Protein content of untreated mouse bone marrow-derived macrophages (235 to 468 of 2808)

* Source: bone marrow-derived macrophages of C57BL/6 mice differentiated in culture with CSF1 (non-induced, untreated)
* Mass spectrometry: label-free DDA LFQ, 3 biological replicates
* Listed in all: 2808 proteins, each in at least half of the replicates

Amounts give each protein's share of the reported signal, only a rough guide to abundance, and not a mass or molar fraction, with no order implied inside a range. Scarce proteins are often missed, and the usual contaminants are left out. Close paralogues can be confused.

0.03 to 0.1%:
Aars1 (Alanine--tRNA ligase, cytoplasmic) [Q8BGQ7]; Abhd12 (Lysophosphatidylserine lipase ABHD12) [Q99LR1]; Abracl (Costars family protein ABRACL) [Q4KML4]; Acaa1a/Acaa1b (3-ketoacyl-CoA thiolase A, peroxisomal) [Q921H8]; Acat1 (Acetyl-CoA acetyltransferase, mitochondrial) [Q8QZT1]; Actn1 (Alpha-actinin-1) [Q7TPR4]; Adh5 (Alcohol dehydrogenase class-3) [P28474]; Ahsa1 (Activator of 90 kDa heat shock protein ATPase homolog 1) [Q8BK64]; Akr1b8 (Aldose reductase-related protein 2) [P45377]; Akt1 (RAC-alpha serine/threonine-protein kinase) [P31750]; Aldh9a1 (4-trimethylaminobutyraldehyde dehydrogenase) [Q9JLJ2]; Anxa3 (Annexin A3) [O35639]; Anxa6 (Annexin A6) [P14824]; Ap1b1 (AP-1 complex subunit beta-1) [O35643]; Ap2a2 (AP-2 complex subunit alpha-2) [P17427]; Aprt (Adenine phosphoribosyltransferase) [P08030]; Arl8b (ADP-ribosylation factor-like protein 8B) [Q9CQW2]; Arpc3 (Actin-related protein 2/3 complex subunit 3) [Q9JM76]; Arpc5 (Actin-related protein 2/3 complex subunit 5) [Q9CPW4]; Asah1 (Acid ceramidase) [Q9WV54]; Atic (Bifunctional purine biosynthesis protein ATIC) [Q9CWJ9]; Atp1b3 (Sodium/potassium-transporting ATPase subunit beta-3) [P97370]; Atp2a2 (Sarcoplasmic/endoplasmic reticulum calcium ATPase 2) [O55143]; Atp5pd (ATP synthase peripheral stalk subunit d, mitochondrial) [Q9DCX2]; Atp5po (ATP synthase peripheral stalk subunit OSCP, mitochondrial) [Q9DB20]; Atp6v0d1 (V-type proton ATPase subunit d 1) [P51863]; Atp6v1c1 (V-type proton ATPase subunit C 1) [Q9Z1G3]; Atp6v1h (V-type proton ATPase subunit H) [Q8BVE3].
Blvra (Biliverdin reductase A) [Q9CY64]; Blvrb (Flavin reductase (NADPH)) [Q923D2]; Btf3 (Transcription factor BTF3) [Q64152]; Cand1 (Cullin-associated NEDD8-dissociated protein 1) [Q6ZQ38]; Capza1 (F-actin-capping protein subunit alpha-1) [P47753]; Cct7 (T-complex protein 1 subunit eta) [P80313]; Cct8 (T-complex protein 1 subunit theta) [P42932]; Cd14 (Monocyte differentiation antigen CD14) [P10810]; Cd180 (CD180 antigen) [Q62192]; Cd36 (Platelet glycoprotein 4) [Q08857]; Cd44 (CD44 antigen) [P15379]; Cd68 (Macrosialin) [P31996]; Cdc42 (Cell division control protein 42 homolog) [P60766]; Clic4 (Chloride intracellular channel protein 4) [Q9QYB1]; Copb1 (Coatomer subunit beta) [Q9JIF7]; Copb2 (Coatomer subunit beta') [O55029]; Copg1 (Coatomer subunit gamma-1) [Q9QZE5]; Coro1c (Coronin-1C) [Q9WUM4]; Coro7 (Coronin-7) [Q9D2V7]; Cox5a (Cytochrome c oxidase subunit 5A, mitochondrial) [P12787]; Csf1r (Macrophage colony-stimulating factor 1 receptor) [P09581]; Ctsa (Lysosomal protective protein) [P16675]; Ctsz (Cathepsin Z) [Q9WUU7]; Cyb5a (Cytochrome b5) [P56395]; Cybb (NADPH oxidase 2) [Q61093]; Cyfip1 (Cytoplasmic FMR1-interacting protein 1) [Q7TMB8]; Cyrib (CYFIP-related Rac1 interactor B) [Q921M7]; Dbi (Acyl-CoA-binding protein) [P31786].
Ddost (Dolichyl-diphosphooligosaccharide--protein glycosyltransferase 48 kDa subunit) [O54734]; Ddx39a (ATP-dependent RNA helicase DDX39A) [Q8VDW0]; Dhx9 (ATP-dependent RNA helicase A) [O70133]; Eea1 (Early endosome antigen 1) [Q8BL66]; Eef1b (Elongation factor 1-beta) [O70251]; Ehd4 (EH domain-containing protein 4) [Q9EQP2]; Eif2s1 (Eukaryotic translation initiation factor 2 subunit 1) [Q6ZWX6]; Eif2s3x (Eukaryotic translation initiation factor 2 subunit 3, X-linked) [Q9Z0N1]; Eif3a (Eukaryotic translation initiation factor 3 subunit A) [P23116]; Eif3b (Eukaryotic translation initiation factor 3 subunit B) [Q8JZQ9]; Eif4g1 (Eukaryotic translation initiation factor 4 gamma 1) [Q6NZJ6]; Elmo1 (Engulfment and cell motility protein 1) [Q8BPU7]; Eprs1 (Bifunctional glutamate/proline--tRNA ligase) [Q8CGC7]; Erp29 (Endoplasmic reticulum resident protein 29) [P57759]; Etfa (Electron transfer flavoprotein subunit alpha, mitochondrial) [Q99LC5]; Fh (Fumarate hydratase, mitochondrial) [P97807]; Fmnl1 (Formin-like protein 1) [Q9JL26]; G3bp1 (Ras GTPase-activating protein-binding protein 1) [P97855]; Glg1 (Golgi apparatus protein 1) [Q61543]; Gnb1 (Guanine nucleotide-binding protein G(I)/G(S)/G(T) subunit beta-1) [P62874]; Gns (N-acetylglucosamine-6-sulfatase) [Q8BFR4]; Gstm1 (Glutathione S-transferase Mu 1) [P10649]; H1-1 (Histone H1.1) [P43275]; H1-4 (Histone H1.4) [P43274]; H1-5 (Histone H1.5) [P43276]; H2-D1/H2-L (H-2 class I histocompatibility antigen, D-B alpha chain) [P01899]; Hcls1 (Hematopoietic lineage cell-specific protein) [P49710]; Hdlbp (Vigilin) [Q8VDJ3].
Hexa (Beta-hexosaminidase subunit alpha) [P29416]; Hexb (Beta-hexosaminidase subunit beta) [P20060]; Hint1 (Adenosine 5'-monophosphoramidase HINT1) [P70349]; Hmgb1 (High mobility group protein B1) [P63158]; Hmgb2 (High mobility group protein B2) [P30681]; Hnrnpa1 (Heterogeneous nuclear ribonucleoprotein A1) [P49312]; Hnrnpab (Heterogeneous nuclear ribonucleoprotein A/B) [Q99020]; Hnrnpc (Heterogeneous nuclear ribonucleoproteins C1/C2) [Q9Z204]; Hnrnpd (Heterogeneous nuclear ribonucleoprotein D0) [Q60668]; Hprt1 (Hypoxanthine-guanine phosphoribosyltransferase) [P00493]; Hsd17b12 (Very-long-chain 3-oxoacyl-CoA reductase) [O70503]; Hsd17b4 (Peroxisomal multifunctional enzyme type 2) [P51660]; Iars1 (Isoleucine--tRNA ligase, cytoplasmic) [Q8BU30]; Idh1 (Isocitrate dehydrogenase [NADP] cytoplasmic) [O88844]; Idh2 (Isocitrate dehydrogenase [NADP], mitochondrial) [P54071]; Kctd12 (BTB/POZ domain-containing protein KCTD12) [Q6WVG3]; Lamp2 (Lysosome-associated membrane glycoprotein 2) [P17047]; Lmnb1 (Lamin-B1) [P14733]; Lpxn (Leupaxin) [Q99N69]; Lrpprc (Leucine-rich PPR motif-containing protein, mitochondrial) [Q6PB66]; Lrrc59 (Leucine-rich repeat-containing protein 59) [Q922Q8]; Lsp1 (Lymphocyte-specific protein 1) [P19973]; Mapk1 (Mitogen-activated protein kinase 1) [P63085]; Matr3 (Matrin-3) [Q8K310]; Mdh1 (Malate dehydrogenase, cytoplasmic) [P14152]; Mpp1 (55 kDa erythrocyte membrane protein) [P70290]; Mybbp1a (Myb-binding protein 1A) [Q7TPV4]; Myo1c (Unconventional myosin-Ic) [Q9WTI7].
Myo1f (Unconventional myosin-If) [P70248]; Myof (Myoferlin) [Q69ZN7]; Naca (Nascent polypeptide-associated complex subunit alpha, muscle-specific form) [P70670]; Nampt (Nicotinamide phosphoribosyltransferase) [Q99KQ4]; Nars1 (Asparagine--tRNA ligase, cytoplasmic) [Q8BP47]; Nceh1 (Neutral cholesterol ester hydrolase 1) [Q8BLF1]; Niban2 (Protein Niban 2) [Q8R1F1]; Nme2 (Nucleoside diphosphate kinase B) [Q01768]; Nono (Non-POU domain-containing octamer-binding protein) [Q99K48]; Numa1 (Nuclear mitotic apparatus protein 1) [E9Q7G0]; Oat (Ornithine aminotransferase, mitochondrial) [P29758]; Ogdh (2-oxoglutarate dehydrogenase complex component E1) [Q60597]; Ostf1 (Osteoclast-stimulating factor 1) [Q62422]; Oxct1 (Succinyl-CoA:3-ketoacid coenzyme A transferase 1, mitochondrial) [Q9D0K2]; Pa2g4 (Proliferation-associated protein 2G4) [P50580]; Paics (Bifunctional phosphoribosylaminoimidazole carboxylase/phosphoribosylaminoimidazole succinocarboxamide synthetase) [Q9DCL9]; Park7 (Parkinson disease protein 7 homolog) [Q99LX0]; Pcbp2 (Poly(rC)-binding protein 2) [Q61990]; Pdcd6ip (Programmed cell death 6-interacting protein) [Q9WU78]; Pdia4 (Protein disulfide-isomerase A4) [P08003]; Pdxk (Pyridoxal kinase) [Q8K183]; Pebp1 (Phosphatidylethanolamine-binding protein 1) [P70296]; Pfkp (ATP-dependent 6-phosphofructokinase, platelet type) [Q9WUA3]; Pgls (6-phosphogluconolactonase) [Q9CQ60]; Phb1 (Prohibitin 1) [P67778]; Phb2 (Prohibitin-2) [O35129]; Phgdh (D-3-phosphoglycerate dehydrogenase) [Q61753]; Pitpna (Phosphatidylinositol transfer protein alpha isoform) [P53810].
Plcg2 (1-phosphatidylinositol 4,5-bisphosphate phosphodiesterase gamma-2) [Q8CIH5]; Pld4 (5'-3' exonuclease PLD4) [Q8BG07]; Plin3 (Perilipin-3) [Q9DBG5]; Ppib (Peptidyl-prolyl cis-trans isomerase B) [P24369]; Prdx2 (Peroxiredoxin-2) [Q61171]; Prdx5 (Peroxiredoxin-5, mitochondrial) [P99029]; Prdx6 (Peroxiredoxin-6) [O08709]; Prep (Prolyl endopeptidase) [Q9QUR6]; Prpf19 (Pre-mRNA-processing factor 19) [Q99KP6]; Prpf8 (Pre-mRNA-processing-splicing factor 8) [Q99PV0]; Psma1 (Proteasome subunit alpha type-1) [Q9R1P4]; Psma5 (Proteasome subunit alpha type-5) [Q9Z2U1]; Psma7 (Proteasome subunit alpha type-7) [Q9Z2U0]; Psmc6 (26S proteasome regulatory subunit 10B) [P62334]; Psmd1 (26S proteasome non-ATPase regulatory subunit 1) [Q3TXS7]; Psmd2 (26S proteasome non-ATPase regulatory subunit 2) [Q8VDM4]; Psme1 (Proteasome activator complex subunit 1) [P97371]; Psme2 (Proteasome activator complex subunit 2) [P97372]; Ptges3 (Prostaglandin E synthase 3) [Q9R0Q7]; Pycard (Apoptosis-associated speck-like protein containing a CARD) [Q9EPB4]; Rab11b (Ras-related protein Rab-11B) [P46638]; Rab14 (Ras-related protein Rab-14) [Q91V41]; Rab1a (Ras-related protein Rab-1A) [P62821]; Rab1b (Ras-related protein Rab-1B) [Q9D1G1]; Rab5c (Ras-related protein Rab-5C) [P35278]; Rac2 (Ras-related C3 botulinum toxin substrate 2) [Q05144]; Ran/Rasl2-9 (GTP-binding nuclear protein Ran) [P62827]; Ranbp1 (Ran-specific GTPase-activating protein) [P34022].
Rars1 (Arginine--tRNA ligase, cytoplasmic) [Q9D0I9]; Rbbp7 (Histone-binding protein RBBP7) [Q60973]; Rhog (Rho-related GTP-binding protein RhoG) [P84096]; Rnpep (Aminopeptidase B) [Q8VCT3]; Rpl13 (Large ribosomal subunit protein eL13) [P47963]; Rpl17 (Large ribosomal subunit protein uL22) [Q9CPR4]; Rpl22 (Large ribosomal subunit protein eL22) [P67984]; Rpl23 (Large ribosomal subunit protein uL14) [P62830]; Rpl23a (Large ribosomal subunit protein uL23) [P62751]; Rpl27 (Large ribosomal subunit protein eL27) [P61358]; Rpl30 (Large ribosomal subunit protein eL30) [P62889]; Rpl31 (Large ribosomal subunit protein eL31) [P62900]; Rpl5 (Large ribosomal subunit protein uL18) [P47962]; Rpl7 (Large ribosomal subunit protein uL30) [P14148]; Rpl7a (Large ribosomal subunit protein eL8) [P12970]; Rpl8 (Large ribosomal subunit protein uL2) [P62918]; Rpl9 (Large ribosomal subunit protein uL6) [P51410]; Rps11 (Small ribosomal subunit protein uS17) [P62281]; Rps12 (Small ribosomal subunit protein eS12) [P63323]; Rps13 (Small ribosomal subunit protein uS15) [P62301]; Rps14 (Small ribosomal subunit protein uS11) [P62264]; Rps15 (Small ribosomal subunit protein uS19) [P62843]; Rps15a (Small ribosomal subunit protein uS8) [P62245]; Rps17 (Small ribosomal subunit protein eS17) [P63276]; Rps18 (Small ribosomal subunit protein uS13) [P62270]; Rps2 (Small ribosomal subunit protein uS5) [P25444]; Rps6 (Small ribosomal subunit protein eS6) [P62754]; Rps9 (Small ribosomal subunit protein uS4) [Q6ZWN5].
Rrbp1 (Ribosome-binding protein 1) [Q99PL5]; Samhd1 (Deoxynucleoside triphosphate triphosphohydrolase SAMHD1) [Q60710]; Sars1 (Serine--tRNA ligase, cytoplasmic) [P26638]; Scpep1 (Retinoid-inducible serine carboxypeptidase) [Q920A5]; Sdha (Succinate dehydrogenase [ubiquinone] flavoprotein subunit, mitochondrial) [Q8K2B3]; Septin2 (Septin-2) [P42208]; Serbp1 (SERPINE1 mRNA-binding protein 1) [Q9CY58]; Sf3b1 (Splicing factor 3B subunit 1) [Q99NB9]; Sgpl1 (Sphingosine-1-phosphate lyase 1) [Q8R0X7]; Sh3bgrl (Adapter Sh3bgrl) [Q9JJU8]; Slc25a3 (Solute carrier family 25 member 3) [Q8VEM8]; Slc3a2 (Amino acid transporter heavy chain SLC3A2) [P10852]; Snrnp200 (U5 small nuclear ribonucleoprotein 200 kDa helicase) [Q6P4T2]; Sod1 (Superoxide dismutase [Cu-Zn]) [P08228]; Sptan1 (Spectrin alpha chain, non-erythrocytic 1) [P16546]; Sptbn1 (Spectrin beta chain, non-erythrocytic 1) [Q62261]; St13 (Hsc70-interacting protein) [Q99L47]; Stat1 (Signal transducer and activator of transcription 1) [P42225]; Stip1 (Stress-induced-phosphoprotein 1) [Q60864]; Syncrip (Heterogeneous nuclear ribonucleoprotein Q) [Q7TMK9]; Tmpo (Lamina-associated polypeptide 2, isoforms beta/delta/epsilon/gamma) [Q61029]; Tpd52 (Tumor protein D52) [Q62393]; Trim28 (Transcription intermediary factor 1-beta) [Q62318]; Tubb2a (Tubulin beta-2A chain) [Q7TMM9]; Tubb6 (Tubulin beta-6 chain) [Q922F4]; Tufm (Elongation factor Tu, mitochondrial) [Q8BFR5]; Txnrd1 (Thioredoxin reductase 1, cytoplasmic) [Q9JMH6]; Ube2l3 (Ubiquitin-conjugating enzyme E2 L3) [P68037].
Ube2n (Ubiquitin-conjugating enzyme E2 N) [P61089]; Ugt1a7 (UDP-glucuronosyltransferase 1A7) [Q6ZQM8]; Usp5 (Ubiquitin carboxyl-terminal hydrolase 5) [P56399]; Vapa (Vesicle-associated membrane protein-associated protein A) [Q9WV55]; Vars1 (Valine--tRNA ligase) [Q9Z1Q9]; Vdac1 (Non-selective voltage-gated ion channel VDAC1) [Q60932]; Xpo1 (Exportin-1) [Q6P5F9]; Ybx1 (Y-box-binding protein 1) [P62960]; Ywhab (14-3-3 protein beta/alpha) [Q9CQV8]; Ywhaq (14-3-3 protein theta) [P68254].